SCO5797 Secreted protein, Streptomyces coelicolor

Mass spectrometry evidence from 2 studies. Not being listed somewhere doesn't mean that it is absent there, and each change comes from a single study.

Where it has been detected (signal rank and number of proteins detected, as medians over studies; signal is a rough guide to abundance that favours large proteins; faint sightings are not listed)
cultured cells  no. 920 of 1900 (1 study)

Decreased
Streptomyces coelicolor colonies grown on SFM agar; strain 2H1I vs wild type: 4.2-fold (n=3)
Streptomyces coelicolor colonies grown on SFM agar; strain 9H1B vs wild type: 1.6-fold (n=3)